== Proteins in a mitochondria-enriched fraction of human U2-OS osteosarcoma cells (rows 1–175 of 2106) ==

U2-OS osteosarcoma cells were fractionated to enrich mitochondria. The enriched proteins were resolved by one-dimensional SDS-PAGE, and each gel band was digested with trypsin for mass spectrometry. The project sought proteins that lack convincing mass-spectrometry evidence, particularly in mitochondria.

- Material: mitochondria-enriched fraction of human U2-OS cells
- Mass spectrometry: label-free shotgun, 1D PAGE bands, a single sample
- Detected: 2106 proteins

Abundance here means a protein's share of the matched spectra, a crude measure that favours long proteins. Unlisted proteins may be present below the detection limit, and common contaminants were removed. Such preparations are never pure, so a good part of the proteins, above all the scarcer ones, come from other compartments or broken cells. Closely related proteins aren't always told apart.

1. Neuroblast differentiation-associated protein AHNAK (AHNAK) | 26000 ppm, known location: nucleus
2. 60 kDa heat shock protein, mitochondrial (HSPD1) | 16000 ppm, known location: mitochondrion
3. Myosin-9 (MYH9) | 12000 ppm, known location: cytoplasm and cytoskeleton
4. Leucine-rich PPR motif-containing protein, mitochondrial (LRPPRC) | 12000 ppm, known location: mitochondrion and nucleus
5. ATP synthase F(1) complex subunit beta, mitochondrial (ATP5F1B) | 8000 ppm, known location: mitochondrion
6. Elongation factor 1-alpha 1 (EEF1A1) | 7400 ppm, known location: cytoplasm and nucleus
7. Microtubule-associated protein 1B (MAP1B) | 7400 ppm, known location: cytoplasm and cytoskeleton
8. ATP synthase F(1) complex subunit alpha, mitochondrial (ATP5F1A) | 7100 ppm, known location: mitochondrion and cell membrane
9. Stress-70 protein, mitochondrial (HSPA9) | 6900 ppm, known location: mitochondrion and nucleus
10. Trifunctional enzyme subunit alpha, mitochondrial (HADHA) | 6400 ppm, known location: mitochondrion
11. Filamin-A (FLNA) | 6200 ppm, known location: cytoplasm and cell cortex
12. Dehydrogenase/reductase SDR family member 2, mitochondrial (DHRS2) | 6100 ppm, known location: mitochondrion and nucleus
13. Cytoplasmic dynein 1 heavy chain 1 (DYNC1H1) | 5500 ppm, known location: cytoplasm and cytoskeleton
14. Electrogenic aspartate/glutamate antiporter SLC25A13, mitochondrial (SLC25A13) | 5500 ppm, known location: mitochondrion
15. Endoplasmic reticulum chaperone BiP (HSPA5) | 5100 ppm, known location: endoplasmic reticulum and melanosome
16. Hexokinase-1 (HK1) | 4900 ppm, known location: mitochondrion and cytoplasm
17. Spectrin beta chain, non-erythrocytic 1 (SPTBN1) | 4800 ppm, known location: cytoplasm and cytoskeleton
18. Kinectin (KTN1) | 4800 ppm, known location: endoplasmic reticulum
19. Non-selective voltage-gated ion channel VDAC1 (VDAC1) | 4700 ppm, known location: mitochondrion and cell membrane
20. Protein disulfide-isomerase (P4HB) | 4400 ppm, known location: endoplasmic reticulum and melanosome
21. Non-selective voltage-gated ion channel VDAC2 (VDAC2) | 4400 ppm, known location: mitochondrion and membrane
22. DNA-dependent protein kinase catalytic subunit (PRKDC) | 4400 ppm, known location: nucleus and nucleolus
23. ADP/ATP translocase 2 (SLC25A5) | 4300 ppm, known location: mitochondrion and membrane
24. Endoplasmin (HSP90B1) | 4000 ppm, known location: endoplasmic reticulum and sarcoplasmic reticulum lumen
25. Actin, cytoplasmic 1 (ACTB/ACTG1) | 3900 ppm, known location: cytoplasm and cytoskeleton
26. Cytoskeleton-associated protein 5 (CKAP5) | 3800 ppm, known location: cytoplasm and cytoskeleton
27. Collagen alpha-1(XII) chain (COL12A1) | 3800 ppm, known location: secreted and extracellular space
28. Aconitate hydratase, mitochondrial (ACO2) | 3800 ppm, known location: mitochondrion
29. Glyceraldehyde-3-phosphate dehydrogenase (GAPDH) | 3600 ppm, known location: cytoplasm and cytosol
30. Talin-1 (TLN1) | 3600 ppm, known location: cell projection and ruffle membrane
31. Cytoskeleton-associated protein 4 (CKAP4) | 3500 ppm, known location: endoplasmic reticulum and cell membrane
32. Annexin A2 (ANXA2) | 3500 ppm, known location: secreted and extracellular space
33. 3-hydroxyacyl-CoA dehydrogenase type-2 (HSD17B10) | 3400 ppm, known location: mitochondrion
34. Succinate dehydrogenase [ubiquinone] flavoprotein subunit, mitochondrial (SDHA) | 3300 ppm, known location: mitochondrion
35. Elongation factor Tu, mitochondrial (TUFM) | 3300 ppm, known location: mitochondrion
36. Elongation factor 1-gamma (EEF1G) | 3200 ppm
37. Monofunctional C1-tetrahydrofolate synthase, mitochondrial (MTHFD1L) | 3200 ppm, known location: mitochondrion
38. Aspartate aminotransferase, mitochondrial (GOT2) | 3200 ppm, known location: mitochondrion and cell membrane
39. Myosin-10 (MYH10) | 3100 ppm, known location: cell projection and lamellipodium
40. Extended synaptotagmin-1 (ESYT1) | 3100 ppm, known location: endoplasmic reticulum and cell membrane
41. Protein disulfide-isomerase A3 (PDIA3) | 3100 ppm, known location: endoplasmic reticulum and melanosome
42. MICOS complex subunit MIC60 (IMMT) | 3100 ppm, known location: mitochondrion
43. Tubulin beta chain (TUBB) | 3100 ppm, known location: cytoplasm and cytoskeleton
44. Malate dehydrogenase, mitochondrial (MDH2) | 3000 ppm, known location: mitochondrion
45. NAD(P) transhydrogenase, mitochondrial (NNT) | 2900 ppm, known location: mitochondrion
46. Delta-1-pyrroline-5-carboxylate synthase (ALDH18A1) | 2800 ppm, known location: mitochondrion
47. Cytochrome b-c1 complex subunit 1, mitochondrial (UQCRC1) | 2700 ppm, known location: mitochondrion
48. Hypoxia up-regulated protein 1 (HYOU1) | 2700 ppm, known location: endoplasmic reticulum
49. ATP-dependent RNA helicase DHX30 (DHX30) | 2600 ppm, known location: cytoplasm and mitochondrion
50. Ribosome-binding protein 1 (RRBP1) | 2600 ppm, known location: endoplasmic reticulum
51. Trifunctional enzyme subunit beta, mitochondrial (HADHB) | 2600 ppm, known location: mitochondrion and endoplasmic reticulum
52. Citrate synthase, mitochondrial (CS) | 2600 ppm, known location: mitochondrion
53. Polyribonucleotide nucleotidyltransferase 1, mitochondrial (PNPT1) | 2600 ppm, known location: cytoplasm and mitochondrion
54. Glycerol-3-phosphate dehydrogenase, mitochondrial (GPD2) | 2500 ppm, known location: mitochondrion
55. Poly [ADP-ribose] polymerase 1 (PARP1) | 2500 ppm, known location: chromosome and nucleus
56. Large ribosomal subunit protein eL6 (RPL6) | 2500 ppm, known location: cytoplasm and cytosol
57. Lon protease homolog, mitochondrial (LONP1) | 2500 ppm, known location: mitochondrion
58. 2-oxoglutarate dehydrogenase complex component E1 (OGDH) | 2400 ppm, known location: mitochondrion and nucleus
59. Mitochondrial inner membrane m-AAA protease component AFG3L2 (AFG3L2) | 2400 ppm, known location: mitochondrion
60. Isoleucine--tRNA ligase, mitochondrial (IARS2) | 2400 ppm, known location: mitochondrion
61. Glutaminase kidney isoform, mitochondrial (GLS) | 2400 ppm, known location: mitochondrion and cytoplasm
62. Heat shock cognate 71 kDa protein (HSPA8) | 2400 ppm, known location: cytoplasm and melanosome
63. Large ribosomal subunit protein uL4 (RPL4) | 2300 ppm, known location: cytoplasm
64. Protein disulfide-isomerase A6 (PDIA6) | 2300 ppm, known location: endoplasmic reticulum and cell membrane
65. Mitochondrial import receptor subunit TOM70 (TOMM70) | 2300 ppm, known location: mitochondrion
66. Filamin-C (FLNC) | 2200 ppm, known location: cytoplasm and membrane
67. Dolichyl-diphosphooligosaccharide--protein glycosyltransferase subunit 1 (RPN1) | 2200 ppm, known location: endoplasmic reticulum and melanosome
68. UDP-glucose:glycoprotein glucosyltransferase 1 (UGGT1) | 2200 ppm, known location: endoplasmic reticulum
69. Cytochrome c1, heme protein, mitochondrial (CYC1) | 2200 ppm, known location: mitochondrion
70. Fatty acid synthase (FASN) | 2100 ppm, known location: cytoplasm and melanosome
71. Serpin H1 (SERPINH1) | 2100 ppm, known location: endoplasmic reticulum
72. Dynamin-like GTPase OPA1, mitochondrial (OPA1) | 2100 ppm, known location: mitochondrion
73. Heat shock protein HSP 90-beta (HSP90AB1) | 2100 ppm, known location: cytoplasm and melanosome
74. Vimentin (VIM) | 2100 ppm, known location: cytoplasm and cytoskeleton
75. Enoyl-CoA hydratase, mitochondrial (ECHS1) | 2000 ppm, known location: mitochondrion
76. Acetyl-CoA acetyltransferase, mitochondrial (ACAT1) | 2000 ppm, known location: mitochondrion
77. Golgin subfamily B member 1 (GOLGB1) | 2000 ppm, known location: Golgi
78. Cytochrome b-c1 complex subunit 2, mitochondrial (UQCRC2) | 2000 ppm, known location: mitochondrion
79. Amino acid transporter heavy chain SLC3A2 (SLC3A2) | 2000 ppm, known location: apical cell membrane and cell membrane
80. Pyrroline-5-carboxylate reductase 1, mitochondrial (PYCR1) | 2000 ppm, known location: mitochondrion
81. Elongation factor 1-delta (EEF1D) | 2000 ppm, known location: nucleus
82. Mitochondrial import receptor subunit TOM40 homolog (TOMM40) | 2000 ppm, known location: mitochondrion
83. Dihydrolipoyl dehydrogenase, mitochondrial (DLD) | 1900 ppm, known location: mitochondrion and nucleus
84. Non-selective voltage-gated ion channel VDAC3 (VDAC3) | 1900 ppm, known location: mitochondrion and membrane
85. Fructose-bisphosphate aldolase A (ALDOA) | 1900 ppm, known location: cytoplasm and myofibril
86. Thioredoxin-dependent peroxide reductase, mitochondrial (PRDX3) | 1900 ppm, known location: mitochondrion and cytoplasm
87. Nucleolin (NCL) | 1900 ppm, known location: nucleus and nucleolus
88. Dolichyl-diphosphooligosaccharide--protein glycosyltransferase subunit 2 (RPN2) | 1900 ppm, known location: endoplasmic reticulum
89. 3-ketoacyl-CoA thiolase, mitochondrial (ACAA2) | 1900 ppm, known location: mitochondrion
90. Stalled ribosome sensor GCN1 (GCN1) | 1900 ppm, known location: cytoplasm
91. Solute carrier family 25 member 3 (SLC25A3) | 1800 ppm, known location: mitochondrion
92. Sodium/potassium-transporting ATPase subunit alpha-1 (ATP1A1) | 1800 ppm, known location: cell membrane and basolateral cell membrane
93. Prohibitin-2 (PHB2) | 1800 ppm, known location: mitochondrion and cytoplasm
94. Utrophin (UTRN) | 1700 ppm, known location: postsynaptic cell membrane and cytoplasm
95. Dihydrolipoyllysine-residue succinyltransferase component of 2-oxoglutarate dehydrogenase complex, mitochondrial (DLST) | 1700 ppm, known location: mitochondrion and nucleus
96. Aldehyde dehydrogenase X, mitochondrial (ALDH1B1) | 1700 ppm, known location: mitochondrion
97. Serine hydroxymethyltransferase, mitochondrial (SHMT2) | 1700 ppm, known location: mitochondrion and cytoplasm
98. Dihydrolipoyllysine-residue acetyltransferase component of pyruvate dehydrogenase complex, mitochondrial (DLAT) | 1700 ppm, known location: mitochondrion
99. Protein disulfide-isomerase A4 (PDIA4) | 1700 ppm, known location: endoplasmic reticulum and melanosome
100. Peroxiredoxin-4 (PRDX4) | 1700 ppm, known location: cytoplasm and endoplasmic reticulum
101. Keratin, type II cytoskeletal 8 (KRT8) | 1700 ppm, known location: cytoplasm and nucleus
102. Stomatin-like protein 2, mitochondrial (STOML2) | 1700 ppm, known location: cell membrane and mitochondrion
103. Collagen alpha-1(I) chain (COL1A1) | 1700 ppm, known location: secreted and extracellular space
104. NAD-dependent malic enzyme, mitochondrial (ME2) | 1700 ppm, known location: mitochondrion
105. Glutamate dehydrogenase 1, mitochondrial (GLUD1) | 1700 ppm, known location: mitochondrion and endoplasmic reticulum
106. Aldehyde dehydrogenase, mitochondrial (ALDH2) | 1700 ppm, known location: mitochondrion
107. X-ray repair cross-complementing protein 6 (XRCC6) | 1600 ppm, known location: nucleus and chromosome
108. Laminin subunit alpha-5 (LAMA5) | 1600 ppm, known location: secreted and extracellular space
109. G-rich sequence factor 1 (GRSF1) | 1600 ppm, known location: mitochondrion and cytoplasm
110. Pyruvate carboxylase, mitochondrial (PC) | 1600 ppm, known location: mitochondrion
111. Sideroflexin-1 (SFXN1) | 1600 ppm, known location: mitochondrion
112. Serine beta-lactamase-like protein LACTB, mitochondrial (LACTB) | 1600 ppm, known location: mitochondrion
113. Phosphoenolpyruvate carboxykinase [GTP], mitochondrial (PCK2) | 1500 ppm, known location: mitochondrion
114. Prelamin-A/C (LMNA) | 1500 ppm, known location: nucleus and nucleoplasm
115. Calnexin (CANX) | 1500 ppm, known location: endoplasmic reticulum and mitochondrion
116. Valine--tRNA ligase (VARS1) | 1500 ppm
117. Complement component 1 Q subcomponent-binding protein, mitochondrial (C1QBP) | 1500 ppm, known location: mitochondrion and nucleus
118. Microtubule-associated protein 4 (MAP4) | 1500 ppm, known location: cytoplasm and cytoskeleton
119. Exportin-2 (CSE1L) | 1500 ppm, known location: cytoplasm and nucleus
120. Mitochondrial proton/calcium exchanger protein (LETM1) | 1500 ppm, known location: mitochondrion
121. Mitochondrial Rho GTPase 2 (RHOT2) | 1500 ppm, known location: mitochondrion
122. Alpha-aminoadipic semialdehyde dehydrogenase (ALDH7A1) | 1500 ppm, known location: cytoplasm and cytosol
123. Succinyl-CoA:3-ketoacid coenzyme A transferase 1, mitochondrial (OXCT1) | 1400 ppm, known location: mitochondrion
124. 10 kDa heat shock protein, mitochondrial (HSPE1) | 1400 ppm, known location: mitochondrion
125. Peptidyl-prolyl cis-trans isomerase B (PPIB) | 1400 ppm, known location: virion and endoplasmic reticulum
126. Single-stranded DNA-binding protein, mitochondrial (SSBP1) | 1400 ppm, known location: mitochondrion
127. Condensin complex subunit 1 (NCAPD2) | 1400 ppm, known location: nucleus and cytoplasm
128. Band 4.1-like protein 2 (EPB41L2) | 1400 ppm, known location: cytoplasm and cytoskeleton
129. Prohibitin 1 (PHB1) | 1400 ppm, known location: mitochondrion and nucleus
130. Alpha-actinin-1 (ACTN1) | 1400 ppm, known location: cytoplasm and cytoskeleton
131. Small ribosomal subunit protein mS29 (DAP3) | 1400 ppm, known location: mitochondrion
132. Clathrin heavy chain 1 (CLTC) | 1400 ppm, known location: cytoplasmic vesicle membrane and membrane
133. ATP-dependent clpX-like chaperone, mitochondrial (CLPX) | 1400 ppm, known location: mitochondrion
134. Alanine--tRNA ligase, mitochondrial (AARS2) | 1400 ppm, known location: mitochondrion
135. Calreticulin (CALR) | 1400 ppm, known location: endoplasmic reticulum and cytoplasm
136. Ras GTPase-activating-like protein IQGAP1 (IQGAP1) | 1300 ppm, known location: cell membrane and nucleus
137. Mitochondrial-processing peptidase subunit beta (PMPCB) | 1300 ppm, known location: mitochondrion
138. Staphylococcal nuclease domain-containing protein 1 (SND1) | 1300 ppm, known location: cytoplasm and nucleus
139. Structural maintenance of chromosomes protein 4 (SMC4) | 1300 ppm, known location: nucleus and cytoplasm
140. 5'-nucleotidase domain-containing protein 2 (NT5DC2) | 1300 ppm, known location: cytoplasm
141. Apoptosis-inducing factor 1, mitochondrial (AIFM1) | 1300 ppm, known location: mitochondrion and cytoplasm
142. Heterogeneous nuclear ribonucleoprotein K (HNRNPK) | 1300 ppm, known location: cytoplasm and nucleus
143. Multifunctional procollagen lysine hydroxylase and glycosyltransferase LH3 (PLOD3) | 1300 ppm, known location: rough endoplasmic reticulum and endoplasmic reticulum
144. Septin-7 (SEPTIN7) | 1300 ppm, known location: cytoplasm and chromosome
145. Moesin (MSN) | 1300 ppm, known location: cell membrane and cytoplasm
146. Iron-sulfur clusters transporter ABCB7, mitochondrial (ABCB7) | 1300 ppm, known location: mitochondrion
147. ATPase family AAA domain-containing protein 3A (ATAD3A) | 1300 ppm, known location: mitochondrion
148. Pyruvate dehydrogenase E1 component subunit alpha, somatic form, mitochondrial (PDHA1) | 1200 ppm, known location: mitochondrion
149. Importin-5 (IPO5) | 1200 ppm, known location: cytoplasm and nucleus
150. Eukaryotic translation initiation factor 5B (EIF5B) | 1200 ppm, known location: cytoplasm
151. Ornithine aminotransferase, mitochondrial (OAT) | 1200 ppm, known location: mitochondrion
152. Cation-independent mannose-6-phosphate receptor (IGF2R) | 1200 ppm, known location: Golgi and endosome membrane
153. Superoxide dismutase [Mn], mitochondrial (SOD2) | 1200 ppm, known location: mitochondrion
154. Pyruvate dehydrogenase E1 component subunit beta, mitochondrial (PDHB) | 1200 ppm, known location: mitochondrion
155. X-ray repair cross-complementing protein 5 (XRCC5) | 1200 ppm, known location: nucleus and nucleolus
156. ATP synthase peripheral stalk subunit OSCP, mitochondrial (ATP5PO) | 1200 ppm, known location: mitochondrion
157. Unconventional myosin-Ic (MYO1C) | 1200 ppm, known location: cytoplasm and nucleus
158. Laminin subunit gamma-1 (LAMC1) | 1100 ppm, known location: secreted and extracellular space
159. Mitochondrial carrier homolog 2 (MTCH2) | 1100 ppm, known location: mitochondrion
160. High mobility group protein B1 (HMGB1) | 1100 ppm, known location: nucleus and chromosome
161. NADH-cytochrome b5 reductase 3 (CYB5R3) | 1100 ppm, known location: endoplasmic reticulum and mitochondrion
162. tRNA methyltransferase 10 homolog C (TRMT10C) | 1100 ppm, known location: mitochondrion
163. Serine/threonine-protein phosphatase PGAM5, mitochondrial (PGAM5) | 1100 ppm, known location: mitochondrion
164. C-1-tetrahydrofolate synthase, cytoplasmic (MTHFD1) | 1100 ppm, known location: cytoplasm
165. Transferrin receptor protein 1 (TFRC) | 1100 ppm, known location: cell membrane and melanosome
166. Pyruvate kinase PKM (PKM) | 1100 ppm, known location: cytoplasm and nucleus
167. Agrin (AGRN) | 1100 ppm, known location: secreted and extracellular space
168. Atlastin-3 (ATL3) | 1100 ppm, known location: endoplasmic reticulum
169. Septin-11 (SEPTIN11) | 1100 ppm, known location: cytoplasm and cytoskeleton
170. Aspartate--tRNA ligase, mitochondrial (DARS2) | 1100 ppm, known location: mitochondrion
171. ATP-binding cassette sub-family F member 1 (ABCF1) | 1100 ppm, known location: cytoplasm and nucleus
172. Peroxisomal multifunctional enzyme type 2 (HSD17B4) | 1100 ppm, known location: peroxisome
173. Cytochrome b-c1 complex subunit Rieske, mitochondrial (UQCRFS1) | 1100 ppm, known location: mitochondrion
174. Procollagen-lysine,2-oxoglutarate 5-dioxygenase 1 (PLOD1) | 1000 ppm, known location: rough endoplasmic reticulum membrane
175. Serine--tRNA ligase, mitochondrial (SARS2) | 1000 ppm, known location: mitochondrion

The very large scaffold protein AHNAK tops the list, and nonmuscle myosins, filamin-A and talin rank high. Endoplasmic reticulum proteins (HSPA5, P4HB, HSP90B1, RRBP1) are also prominent, so the preparation is a crude mitochondrial enrichment. Large proteins gather many spectra, which partly explains their high ranks. Core mitochondrial proteins such as HSPD1, LRPPRC, ATP synthase subunits and HSPA9 are still well represented.